EPSPS – 5-enolpyruvylshikimate-3-phosphate synthase, Arabidopsis thaliana

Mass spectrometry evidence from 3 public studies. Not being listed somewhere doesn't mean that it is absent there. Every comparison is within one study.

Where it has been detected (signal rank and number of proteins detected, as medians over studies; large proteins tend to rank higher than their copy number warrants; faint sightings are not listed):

- leaf  no. 1700 of 3700 (1 study)
- root  no. 2500 of 4800 (1 study)
- seed  no. 4200 of 7800 (1 study)